## Low-salt glycan biosynthesis nucleotidyltransferase Agl11 (agl11) in Haloferax volcanii [D4GU70]

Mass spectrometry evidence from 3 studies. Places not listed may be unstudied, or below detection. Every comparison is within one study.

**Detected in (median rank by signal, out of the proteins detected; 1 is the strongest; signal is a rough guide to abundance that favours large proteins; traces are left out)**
* cultured cells [rank 270 of 2100 (2 studies, 140 to 400)]

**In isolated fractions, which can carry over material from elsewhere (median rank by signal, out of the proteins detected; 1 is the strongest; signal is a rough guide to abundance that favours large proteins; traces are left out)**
* cultured cells, soluble fraction [rank 130 of 2200 (1 study)]
* cultured cells, membranes [rank 320 of 2200 (1 study)]